Title: Lipids of whole kidney from untreated db/m control mice, positive ion mode [1-292 of 584]

Whole kidneys were taken from db/m mice, the lean, non-diabetic littermate controls for the leptin-receptor-deficient db/db model of type 2 diabetes and diabetic kidney disease. These animals had a normal eNOS gene and received no drugs. Lipids were extracted from snap-frozen tissue and measured by reversed-phase liquid chromatography with high-resolution tandem mass spectrometry in positive ion mode.

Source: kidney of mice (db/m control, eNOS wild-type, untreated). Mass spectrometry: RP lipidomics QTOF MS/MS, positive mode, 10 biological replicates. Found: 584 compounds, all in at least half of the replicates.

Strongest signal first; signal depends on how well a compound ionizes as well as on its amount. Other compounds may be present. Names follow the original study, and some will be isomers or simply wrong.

- SM 34:1
- PC 34:2
- PC 32:0
- PE 38:4
- PC 34:1
- SM 34:2
- PC 38:4
- SM 42:2
- SM 42:1
- PE 36:4
- PC 36:1
- LPC 16:0
- PE 36:3
- PC 40:8
- LPC 18:0
- PE P-40:6
- PE 38:6
- PE 40:6
- PC 38:7
- PC 38:3
- PE 40:7
- PE 38:5
- SM 40:1
- SM 41:1
- PE 34:2
- PE P-38:4
- SM 40:2
- PE P-38:6
- PE P-36:4
- PC 33:2
- PC 34:3
- PE 36:2
- SM 38:1
- TG 52:3
- PE P-38:5
- TG 50:2
- SM 33:1
- LPE 18:0
- PE 36:5
- TG 50:1
- PC 40:7
- LPC 22:6
- TG 52:2
- SM 41:2
- TG 54:6
- PC 40:5
- PE 38:3
- LPE 22:6
- PE 40:8
- PE 38:7
- PS 38:4
- PC 32:2
- SM 34:0
- TG 52:4
- TG 54:3
- PC 42:10
- TG 54:4
- LPC 18:2
- PC 36:6
- LPC 18:1
- LPE 20:4
- PC 31:1
- SM 32:1
- SM 35:1
- TG 52:1
- TG 48:0
- TG 54:5
- PE P-40:5
- PE 34:1
- PE 40:5
- PE 36:1
- TG 50:3
- PC 33:0
- PC 35:1
- LPC 20:4
- TG 48:1
- SM 44:1;O2
- PC 31:0
- PC 44:12
- PC 37:6
- TG 54:2
- LPE 16:0
- PE P-34:1
- TG 56:7
- SM 43:1;O2
- SM 39:1
- TG 50:0
- TG 56:6
- PE P-36:5
- TG 48:2
- PC 40:4
- TG 56:8
- PC 20:0
- PE P-36:2
- PC 40:9
- PC 33:1
- LPE 18:1
- PS 36:4
- PE P-38:3
- DG 38:6
- SM 43:2
- PC 34:4
- PC 40:6
- LPC 20:0
- PC 42:9
- TG 52:5
- PE 37:4
- DG 34:2
- SM 36:2
- SM 42:4
- PC 30:1
- PE 37:1
- SM 36:1
- PE 42:10
- TG 56:5
- PE P-34:2
- PE 39:4
- DG 38:4
- TG 56:4
- PC 39:4
- PC 37:4
- TG 60:12
- TG 46:0
- TG 58:8
- PC 22:1
- TG 54:7
- PC 35:2
- TG 52:0
- PC 25:2
- LPC 19:0
- TG 58:9
- TG 46:1
- TG 52:6
- PC 38:1
- PC 42:11
- TG 58:10
- PE 44:12
- DG 36:2
- PC 40:2
- PE 36:6
- SM 44:2;O2
- LPC 24:0
- TG 54:1
- PC 35:4
- PC 42:5
- PC 22:0
- PC 40:3
- DG 36:4
- TG 58:7
- TG 60:11
- PC 38:5
- DG 32:0
- SM 35:2
- PC 42:6
- PC 42:1
- TG 50:4
- PC 39:6
- PC 35:0
- PC 34:5
- PC 42:8
- PE 34:3
- LPC 20:3
- SM 38:2
- PC 38:0
- LPE 19:1
- PC 35:5
- PC 24:2
- TG 56:3
- DG 40:6
- TG 51:2
- PC 42:7
- PS 34:2
- LPE 18:2
- PC 42:0
- TG 51:1
- PC 28:0
- TG 60:10
- TG 48:3
- TG 46:2
- PE 32:0
- PC P-18:0
- PC 36:4
- PC 42:2
- LPE 20:5
- LPC 20:5
- PE 38:2
- PE 39:6
- LPC 22:0
- SM 37:1;O2
- TG 49:1
- TG 56:9
- DG 40:7
- TG 58:6
- PE 34:0
- PE P-36:1
- PC 38:8
- TG 56:2
- TG 53:2
- TG 54:8
- PC 31:4
- PE 35:2
- PC 44:4
- LPC 16:1
- PE 42:7
- TG 62:12
- TG 44:1
- PC 36:5
- PC 30:4
- PE 37:5
- PC 28:3
- PC P-37:1
- PE P-40:4
- PC 25:0
- PC 27:3
- TG 62:14
- TG 49:2
- DG 44:12
- DG 38:5
- TG 60:9
- TG 58:11
- PC 38:6
- PC 28:1
- DG 34:0
- LPC 20:1
- PC 24:0
- PC 29:0
- PC 26:0
- DG 36:1
- TG 62:13
- TG 52:7
- DG 40:8
- TG 53:3
- PC 32:3
- PC 26:3
- PC 33:5
- SM 32:2
- DG 36:3
- PC 35:3
- LPE 22:5
- PC 39:3
- PE P-42:6
- DG 32:1
- LPC 15:0
- SM 36:0
- TG 51:3
- TG 56:1
- PC 42:4
- PC 23:2
- SM 33:2
- LPC 20:2
- PC 21:4
- PE 42:2
- TG 53:6
- PE 35:1
- TG 49:0
- DG 38:3
- PC 44:5
- TG 50:5
- SM 39:2
- TG 53:0
- PC 42:3
- PC 39:8
- SM 35:0
- PE 37:6
- PC 30:0
- SM 39:0
- DG 44:11
- TG 58:5
- PC 22:3
- PC 40:10
- PC 37:5
- PE 32:1
- DG 30:0
- LPE 17:0
- PS 39:6
- PC 35:6
- TG 58:2
- TG 60:13
- PE P-32:0
- PC 33:3
- PC 46:6
- TG 53:4
- TG 51:5
- TG 62:11
- PC 18:0
- TG 55:3
- PC 30:2
- TG 54:0
- TG 58:12
- TG 58:3
- PE 39:7
- SM 32:0

Choline-containing lipids lead the ranking, with sphingomyelin SM 34:1 and phosphatidylcholines such as PC 34:2, PC 32:0 and PC 34:1 at the top. Arachidonate- and docosahexaenoate-bearing species (PE 38:4, PC 38:4, PE 38:6, PE 40:6) and ether-linked PE plasmalogens are prominent, which is typical of kidney membranes. Ionization efficiency differs strongly between lipid classes, so intensities compare species within a class better than across classes, and the kidney's blood content contributes some lipid.